Title: At1g07440, Tropinone reductase homolog At1g07440 in Arabidopsis thaliana

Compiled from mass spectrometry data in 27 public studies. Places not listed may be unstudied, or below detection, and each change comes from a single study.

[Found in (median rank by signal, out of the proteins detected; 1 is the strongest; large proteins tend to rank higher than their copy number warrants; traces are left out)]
- rosette; no. 1200 of 3800 (3 studies, 770 to 1500)
- leaf; no. 1700 of 3100 (6 studies, 1000 to 2100)
- leaf epidermis (Arabidopsis thaliana with Fusarium graminearum); no. 1900 of 3600 (1 study)
- seedling; no. 2200 of 4800 (8 studies, middle half 1700 to 2600)
- whole plant; no. 2400 of 4600 (5 studies, 1000 to 5200)
- shoot; no. 2600 of 5200 (4 studies, 1700 to 3200)
- leaf epidermis; no. 2200 of 3700 (1 study)

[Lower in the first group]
- pNHP1 line vs wild type, in leaves of 28-day-old Arabidopsis thaliana plants: 3x (n=3)
- pNHP2 line vs wild type, in leaves of 28-day-old Arabidopsis thaliana plants: 3x (n=3)
- nitrogen starvation vs control with nitrogen, in Arabidopsis thaliana Col-0 plants: 2.7x (n=4)
- nitrogen starvation vs control with nitrogen, in atg5 knockout, in Arabidopsis thaliana plants: 1.5x (n=4)

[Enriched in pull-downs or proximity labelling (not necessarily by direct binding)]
- YFP-PAD4 pull-down vs YFP alone, in GFP-trap pull-downs from rosette leaves of Arabidopsis thaliana 6 h after Pf0-1 avrRps4 infiltration: quantified only in PAD4 WT (n=4)